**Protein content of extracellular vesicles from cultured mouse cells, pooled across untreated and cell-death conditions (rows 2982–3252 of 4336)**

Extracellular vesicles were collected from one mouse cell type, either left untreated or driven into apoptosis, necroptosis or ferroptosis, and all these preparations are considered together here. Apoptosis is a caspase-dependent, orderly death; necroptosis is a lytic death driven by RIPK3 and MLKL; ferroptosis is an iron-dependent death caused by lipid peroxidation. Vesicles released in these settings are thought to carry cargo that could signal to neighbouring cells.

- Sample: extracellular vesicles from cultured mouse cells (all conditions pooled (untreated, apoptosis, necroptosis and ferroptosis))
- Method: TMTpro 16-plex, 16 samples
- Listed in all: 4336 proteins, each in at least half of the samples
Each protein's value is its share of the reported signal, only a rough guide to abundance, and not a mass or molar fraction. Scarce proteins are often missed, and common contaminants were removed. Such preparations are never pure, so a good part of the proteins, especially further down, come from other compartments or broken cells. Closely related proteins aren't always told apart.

Rank,Gene,Name,Share (ppm),Seen in
2982,Picalm,Phosphatidylinositol-binding clathrin assembly protein,35,16/16
2983,Sh3bp1,SH3 domain-binding protein 1,35,16/16
2984,Pdxk,Pyridoxal kinase,35,16/16
2985,Vldlr,Very low-density lipoprotein receptor,35,16/16
2986,Tpcn1,Two pore calcium channel protein 1,35,16/16
2987,Dennd2d/Dennd2c/Dennd2a,DENN domain-containing protein 2D,35,16/16
2988,Rnaseh2a,Ribonuclease H2 subunit A,35,16/16
2989,Phactr4,Phosphatase and actin regulator 4,35,16/16
2990,Loxl2,Lysyl oxidase homolog 2,35,16/16
2991,Bag5,BAG family molecular chaperone regulator 5,35,16/16
2992,Pcmtd1,Protein-L-isoaspartate O-methyltransferase domain-containing protein 1,35,16/16
2993,Ints5,Integrator complex subunit 5,35,16/16
2994,Trpm4,Transient receptor potential cation channel subfamily M member 4,35,16/16
2995,Pml,Protein PML,35,16/16
2996,Wdr3,WD repeat-containing protein 3,35,16/16
2997,Rimoc1,RAB7A-interacting MON1-CCZ1 complex subunit 1,35,16/16
2998,Lrrk2,Leucine-rich repeat serine/threonine-protein kinase 2,35,16/16
2999,Morc3,MORC family CW-type zinc finger protein 3,35,16/16
3000,Urod,Uroporphyrinogen decarboxylase,35,16/16
3001,Washc3,WASH complex subunit 3,35,16/16
3002,Bri3,Membrane protein BRI3,34,16/16
3003,Eif4e2,Eukaryotic translation initiation factor 4E type 2,34,16/16
3004,Ppil1,Peptidyl-prolyl cis-trans isomerase-like 1,34,16/16
3005,Tns3,Tensin-3,34,16/16
3006,Smarcd2,SWI/SNF-related matrix-associated actin-dependent regulator of chromatin subfamily D member 2,34,16/16
3007,Tbce,Tubulin-specific chaperone E,34,16/16
3008,Arid1b,AT-rich interactive domain-containing protein 1B,34,16/16
3009,Tmem167a,Protein kish-A,34,16/16
3010,Tspan31,Tetraspanin-31,34,16/16
3011,Stx11,Syntaxin-11,34,16/16
3012,Thoc7,THO complex subunit 7 homolog,34,15/16
3013,Tnfrsf1a,Tumor necrosis factor receptor superfamily member 1A,34,16/16
3014,Commd3,COMM domain-containing protein 3,34,16/16
3015,Zmym2,Zinc finger MYM-type protein 2,34,16/16
3016,Lactb2,Endoribonuclease LACTB2,34,16/16
3017,Pafah2,"Platelet-activating factor acetylhydrolase 2, cytoplasmic",34,16/16
3018,Bmpr2,Bone morphogenetic protein receptor type-2,34,16/16
3019,Chd1l,Chromodomain-helicase-DNA-binding protein 1-like,34,16/16
3020,Ift122,Intraflagellar transport protein 122 homolog,34,16/16
3021,Rnf40,E3 ubiquitin-protein ligase BRE1B,34,16/16
3022,Fhl3,Four and a half LIM domains protein 3,34,16/16
3023,Hdhd2,Haloacid dehalogenase-like hydrolase domain-containing protein 2,34,16/16
3024,Kat7,Histone acetyltransferase KAT7,34,15/16
3025,Tmed4,Transmembrane emp24 domain-containing protein 4,34,16/16
3026,Dld,"Dihydrolipoyl dehydrogenase, mitochondrial",33,16/16
3027,Rpe,Ribulose-phosphate 3-epimerase,33,16/16
3028,Sema3b,Semaphorin-3B,33,16/16
3029,Napsa,Napsin-A,33,16/16
3030,Serpinf1,Pigment epithelium-derived factor,33,16/16
3031,Exosc1,Exosome complex component CSL4,33,16/16
3032,Rint1,RAD50-interacting protein 1,33,16/16
3033,Arhgef10,Rho guanine nucleotide exchange factor 10,33,16/16
3034,Ppp4r1,Serine/threonine-protein phosphatase 4 regulatory subunit 1,33,16/16
3035,Rasal2,RAS protein activator like 2,33,16/16
3036,Cdk5rap2,CDK5 regulatory subunit-associated protein 2,33,16/16
3037,Gpr107,Protein GPR107,33,16/16
3038,Vps52,Vacuolar protein sorting-associated protein 52 homolog,33,16/16
3039,Wdr48,WD repeat-containing protein 48,33,16/16
3040,Ttyh3,Protein tweety homolog 3,33,16/16
3041,Pald1,Paladin,33,16/16
3042,Tgfbrap1,Transforming growth factor-beta receptor-associated protein 1,33,16/16
3043,Tex30,Testis-expressed protein 30,33,16/16
3044,Sms,Spermine synthase,33,16/16
3045,Pogz,Pogo transposable element with ZNF domain,33,16/16
3046,Aaas,Aladin,33,16/16
3047,Kif1b/Kif1c/Kif1a,Kinesin-like protein KIF1B,33,16/16
3048,Oxr1,Oxidation resistance protein 1,33,16/16
3049,Hsd17b4,Peroxisomal multifunctional enzyme type 2,33,16/16
3050,Ube2k,Ubiquitin-conjugating enzyme E2 K,33,16/16
3051,Pkp1,Plakophilin-1,33,16/16
3052,Fer,Tyrosine-protein kinase Fer,33,16/16
3053,Tbl3,Transducin beta-like protein 3,33,16/16
3054,Naglu,Alpha-N-acetylglucosaminidase,33,16/16
3055,Maea,E3 ubiquitin-protein transferase MAEA,33,16/16
3056,Nudcd3,NudC domain-containing protein 3,33,16/16
3057,Ppig,Peptidyl-prolyl cis-trans isomerase G,32,16/16
3058,Pcif1,mRNA (2'-O-methyladenosine-N(6)-)-methyltransferase,32,15/16
3059,Herc1,HECT-type E3 ubiquitin transferase,32,16/16
3060,Rpp25l,Ribonuclease P protein subunit p25-like protein,32,16/16
3061,Wdfy2,WD repeat and FYVE domain-containing protein 2,32,16/16
3062,Csrp1,Cysteine and glycine-rich protein 1,32,16/16
3063,Aifm2,Ferroptosis suppressor protein 1,32,16/16
3064,Mgat5,"Alpha-1,6-mannosylglycoprotein 6-beta-N-acetylglucosaminyltransferase A",32,16/16
3065,Slc17a5,Sialin,32,16/16
3066,Ltv1,Protein LTV1 homolog,32,16/16
3067,Rb1,Retinoblastoma-associated protein,32,16/16
3068,Specc1l,Cytospin-A,32,16/16
3069,Pspc1,Paraspeckle component 1,32,16/16
3070,Prune2,Protein prune homolog 2,32,16/16
3071,Dnaaf10,Dynein axonemal assembly factor 10,32,16/16
3072,Cd14,Monocyte differentiation antigen CD14,32,16/16
3073,Dcun1d1/Dcun1d2,DCN1-like protein 1,32,16/16
3074,Eif6,Eukaryotic translation initiation factor 6,32,16/16
3075,Wbp4,WW domain-binding protein 4,32,16/16
3076,Arhgap10,Rho GTPase-activating protein 10,32,16/16
3077,Wtap,Pre-mRNA-splicing regulator WTAP,32,16/16
3078,Rbm34,RNA-binding protein 34,32,16/16
3079,Trmt11,tRNA (guanine(10)-N(2))-methyltransferase TRMT11,32,16/16
3080,Lmcd1,LIM and cysteine-rich domains protein 1,32,16/16
3081,Psph,Phosphoserine phosphatase,32,16/16
3082,Pikfyve,1-phosphatidylinositol 3-phosphate 5-kinase,32,16/16
3083,Tmem63b,Mechanosensitive cation channel TMEM63B,32,16/16
3084,Cyb5b,Cytochrome b5 type B,32,16/16
3085,Vps41,Vacuolar protein sorting-associated protein 41 homolog,32,16/16
3086,Snx16,Sorting nexin-16,32,16/16
3087,Kif14,Kinesin-like protein KIF14,32,16/16
3088,Dhx57,Putative ATP-dependent RNA helicase DHX57,32,16/16
3089,Stk11,Serine/threonine-protein kinase STK11,32,16/16
3090,Plekha5,"Pleckstrin homology domain containing, family A member 5",32,16/16
3091,Kif23,Kinesin-like protein KIF23,31,16/16
3092,Bpnt1,"3'(2'),5'-bisphosphate nucleotidase 1",31,16/16
3093,Dcbld2,"Discoidin, CUB and LCCL domain-containing protein 2",31,16/16
3094,Eed,Polycomb protein EED,31,16/16
3095,Osbpl9,Oxysterol-binding protein-related protein 9,31,16/16
3096,Herc2,E3 ubiquitin-protein ligase HERC2,31,16/16
3097,Acads,"Short-chain specific acyl-CoA dehydrogenase, mitochondrial",31,16/16
3098,Fam111a,Serine protease FAM111A,31,16/16
3099,Man1c1,"alpha-1,2-Mannosidase",31,16/16
3100,Mzt1,Mitotic-spindle organizing protein 1,31,16/16
3101,Gng10,Guanine nucleotide-binding protein G(I)/G(S)/G(O) subunit gamma-10,31,16/16
3102,Nhp2,H/ACA ribonucleoprotein complex subunit 2,31,16/16
3103,Rhoq,Rho-related GTP-binding protein RhoQ,31,16/16
3104,Pxn,Paxillin,31,16/16
3105,Mfsd5,Molybdate-anion transporter,31,16/16
3106,Slc35a1,CMP-sialic acid transporter,31,16/16
3107,Gosr2,Golgi SNAP receptor complex member 2,31,16/16
3108,Fyco1,FYVE and coiled-coil domain-containing protein 1,31,16/16
3109,Znf326,DBIRD complex subunit ZNF326,31,16/16
3110,Cpeb4,Cytoplasmic polyadenylation element-binding protein 4,31,16/16
3111,Tarbp2,RISC-loading complex subunit TARBP2,31,16/16
3112,Nxn,Nucleoredoxin,31,16/16
3113,Timeless,Protein timeless homolog,31,16/16
3114,Efnb2,Ephrin-B2,31,16/16
3115,Imp4,U3 small nucleolar ribonucleoprotein protein IMP4,31,16/16
3116,Mageb4,Melanoma-associated antigen B4,31,16/16
3117,Hycc1,Hyccin,31,16/16
3118,Fam114a1,Protein Noxp20,31,16/16
3119,Psme3ip1,PSME3-interacting protein,31,16/16
3120,Tsr3,18S rRNA aminocarboxypropyltransferase,31,16/16
3121,Prmt7,Protein arginine N-methyltransferase 7,31,16/16
3122,Arpin,Arpin,31,16/16
3123,Gsk3a,Glycogen synthase kinase-3 alpha,31,16/16
3124,Ubl5,Ubiquitin-like protein 5,31,16/16
3125,Wdr77,Methylosome protein WDR77,31,16/16
3126,Cnot11,CCR4-NOT transcription complex subunit 11,31,16/16
3127,Uaca,Uveal autoantigen with coiled-coil domains and ankyrin repeats,31,16/16
3128,Tdrd3,Tudor domain-containing protein 3,31,16/16
3129,Arl15,ADP-ribosylation factor-like protein 15,31,16/16
3130,Tbc1d4,TBC1 domain family member 4,31,16/16
3131,Gbe1,"1,4-alpha-glucan-branching enzyme",30,16/16
3132,Nup107,Nuclear pore complex protein Nup107,30,16/16
3133,Tmem185b/Tmem185a,Transmembrane protein 185B,30,16/16
3134,Tprn,Taperin,30,16/16
3135,Thumpd1,THUMP domain-containing protein 1,30,16/16
3136,Cwc22,Pre-mRNA-splicing factor CWC22 homolog,30,16/16
3137,Gga3,ADP-ribosylation factor-binding protein GGA3,30,16/16
3138,Ngf,Beta-nerve growth factor,30,16/16
3139,Trappc2,Trafficking protein particle complex subunit 2,30,16/16
3140,Polr2j,DNA-directed RNA polymerase II subunit RPB11,30,16/16
3141,Esyt2,Extended synaptotagmin-2,30,16/16
3142,Lmo7,LIM domain only 7,30,16/16
3143,Q8C5K5,Uncharacterized protein CXorf38 homolog,30,16/16
3144,Stat2,Signal transducer and activator of transcription 2,30,16/16
3145,Dtl,Denticleless protein homolog,30,16/16
3146,Hmces,Abasic site processing protein HMCES,30,16/16
3147,Pus10,tRNA pseudouridine synthase Pus10,30,16/16
3148,Hspa13,Heat shock 70 kDa protein 13,30,16/16
3149,Adamts5,A disintegrin and metalloproteinase with thrombospondin motifs 5,30,16/16
3150,Atp2b3,Calcium-transporting ATPase,30,16/16
3151,Anp32a,Acidic leucine-rich nuclear phosphoprotein 32 family member A,29,16/16
3152,Nckipsd,NCK-interacting protein with SH3 domain,29,16/16
3153,Chka,Choline kinase alpha,29,16/16
3154,Araf,Serine/threonine-protein kinase A-Raf,29,16/16
3155,Bnip3l,BCL2/adenovirus E1B 19 kDa protein-interacting protein 3-like,29,16/16
3156,Vps33b,Vacuolar protein sorting-associated protein 33B,29,16/16
3157,Lum,Lumican,29,16/16
3158,Fam117b,Protein FAM117B,29,16/16
3159,Urb1,Nucleolar pre-ribosomal-associated protein 1,29,16/16
3160,Gid8,Glucose-induced degradation protein 8 homolog,29,16/16
3161,Plekhf1,Pleckstrin homology domain-containing family F member 1,29,16/16
3162,Chmp1b2,Charged multivesicular body protein 1B2,29,16/16
3163,Sorbs3,Vinexin,29,16/16
3164,Rsbn1l,Round spermatid basic protein 1-like,29,16/16
3165,Rbm19,Probable RNA-binding protein 19,29,16/16
3166,Phldb1,Pleckstrin homology-like domain family B member 1,29,16/16
3167,Katna1,Katanin p60 ATPase-containing subunit A1,29,16/16
3168,Camkk2,Calcium/calmodulin-dependent protein kinase kinase 2,29,16/16
3169,Fzd4,Frizzled-4,29,16/16
3170,Rell1,RELT-like protein 1,29,16/16
3171,Pno1,RNA-binding protein PNO1,29,16/16
3172,Virma,Protein virilizer homolog,29,16/16
3173,Vps37a,Vacuolar protein sorting-associated protein 37A,29,16/16
3174,Txndc5,Thioredoxin domain-containing protein 5,29,16/16
3175,C9orf72,Guanine nucleotide exchange factor C9orf72 homolog,29,16/16
3176,Dst,Dystonin,29,16/16
3177,Gpsm1,G-protein-signaling modulator 1,29,16/16
3178,Fkbp2,Peptidyl-prolyl cis-trans isomerase FKBP2,29,16/16
3179,Plrg1,Pleiotropic regulator 1,29,16/16
3180,Aldoc,Fructose-bisphosphate aldolase C,29,16/16
3181,Nol9,Polynucleotide 5'-hydroxyl-kinase NOL9,29,16/16
3182,Pcdh1,Protocadherin 1,29,16/16
3183,Srrm2,Serine/arginine repetitive matrix protein 2,28,16/16
3184,Cnot6,CCR4-NOT transcription complex subunit 6,28,16/16
3185,Sdf2l1,Stromal cell-derived factor 2-like protein 1,28,16/16
3186,Tecr,Very-long-chain enoyl-CoA reductase,28,16/16
3187,Jpt2,Jupiter microtubule associated homolog 2,28,16/16
3188,Cox4i1,"Cytochrome c oxidase subunit 4 isoform 1, mitochondrial",28,16/16
3189,Ttpal,Alpha-tocopherol transfer protein-like,28,16/16
3190,Otud6b,Deubiquitinase OTUD6B,28,16/16
3191,Strada,STE20-related kinase adapter protein alpha,28,16/16
3192,Tab1,TGF-beta-activated kinase 1 and MAP3K7-binding protein 1,28,16/16
3193,Cttnbp2nl,CTTNBP2 N-terminal-like protein,28,16/16
3194,Polr3a,DNA-directed RNA polymerase,28,16/16
3195,rp9,Retinitis pigmentosa 9 protein homolog,28,16/16
3196,Gabarapl1,Gamma-aminobutyric acid receptor-associated protein-like 1,28,16/16
3197,Cggbp1,CGG triplet repeat-binding protein 1,28,16/16
3198,Slc39a1,Zinc transporter ZIP1,28,16/16
3199,Fibp,Acidic fibroblast growth factor intracellular-binding protein,28,16/16
3200,Ermp1,Endoplasmic reticulum metallopeptidase 1,28,16/16
3201,Rabggtb,Geranylgeranyl transferase type-2 subunit beta,28,16/16
3202,Dbt,"Lipoamide acyltransferase component of branched-chain alpha-keto acid dehydrogenase complex, mitochondrial",28,16/16
3203,Lsm8,U6 snRNA-associated Sm-like protein LSm8,28,16/16
3204,Sec14l1,SEC14-like protein 1,28,16/16
3205,Unc13d,Protein unc-13 homolog D,28,16/16
3206,Tmem184b,Transmembrane protein 184B,28,16/16
3207,Gmppb,Mannose-1-phosphate guanylyltransferase catalytic subunit beta,28,16/16
3208,Rrp7a,Ribosomal RNA-processing protein 7 homolog A,28,16/16
3209,Stat6,Signal transducer and transcription activator 6,28,16/16
3210,Ctdsp2,Carboxy-terminal domain RNA polymerase II polypeptide A small phosphatase 2,28,16/16
3211,Hint3,Adenosine 5'-monophosphoramidase HINT3,28,16/16
3212,Slc20a1,Sodium-dependent phosphate transporter 1,28,16/16
3213,Phka2,"Phosphorylase b kinase regulatory subunit alpha, liver isoform",28,16/16
3214,Mindy3,Ubiquitin carboxyl-terminal hydrolase MINDY-3,27,16/16
3215,Ncoa5,Nuclear receptor coactivator 5,27,16/16
3216,Gemin2,Gem-associated protein 2,27,16/16
3217,Bid,BH3-interacting domain death agonist,27,16/16
3218,Mospd2,Motile sperm domain-containing protein 2,27,16/16
3219,Adh7,All-trans-retinol dehydrogenase [NAD(+)] ADH7,27,16/16
3220,Pum2,Pumilio homolog 2,27,16/16
3221,Dnaja3,"DnaJ homolog subfamily A member 3, mitochondrial",27,16/16
3222,Kcnn4,Intermediate conductance calcium-activated potassium channel protein 4,27,16/16
3223,Rit1,GTP-binding protein Rit1,27,16/16
3224,Npepps,Puromycin-sensitive aminopeptidase,27,16/16
3225,Sgpl1,Sphingosine-1-phosphate lyase 1,27,16/16
3226,Rpf2,Ribosome production factor 2 homolog,27,16/16
3227,Pik3c3,Phosphatidylinositol 3-kinase catalytic subunit type 3,27,16/16
3228,Tpd52,Tumor protein D52,27,16/16
3229,Cibar1,CBY1-interacting BAR domain-containing protein 1,27,16/16
3230,Fig4,Polyphosphoinositide phosphatase,27,16/16
3231,Tomm20,Mitochondrial import receptor subunit TOM20 homolog,27,16/16
3232,Ulk3,Serine/threonine-protein kinase ULK3,27,16/16
3233,Phkb,Phosphorylase b kinase regulatory subunit beta,27,16/16
3234,Ddi2,Protein DDI1 homolog 2,27,16/16
3235,Hgh1,Protein HGH1 homolog,27,16/16
3236,Smyd2,N-lysine methyltransferase SMYD2,27,16/16
3237,Man2b1,Lysosomal alpha-mannosidase,27,16/16
3238,S100a1,Protein S100-A1,27,16/16
3239,Cat,Catalase,27,16/16
3240,Gtpbp2,GTP-binding protein 2,27,16/16
3241,Mfap1b/Mfap1a,Microfibrillar-associated protein 1B,27,16/16
3242,Rbm27,RNA-binding protein 27,27,16/16
3243,Slc19a1,Reduced folate transporter,27,16/16
3244,Gtf2e1,General transcription factor IIE subunit 1,27,16/16
3245,Mtmr12,Myotubularin-related protein 12,27,16/16
3246,Sgms1,Phosphatidylcholine:ceramide cholinephosphotransferase 1,27,16/16
3247,Rsrc1,Serine/Arginine-related protein 53,27,16/16
3248,Zc3h7b,Zinc finger CCCH type containing 7B,27,16/16
3249,Pip4p1,"Type 1 phosphatidylinositol 4,5-bisphosphate 4-phosphatase",26,16/16
3250,Abcb6,ATP-binding cassette sub-family B member 6,26,16/16
3251,Epg5,Ectopic P granules protein 5 homolog,26,16/16
3252,Cmss1,Protein CMSS1,26,16/16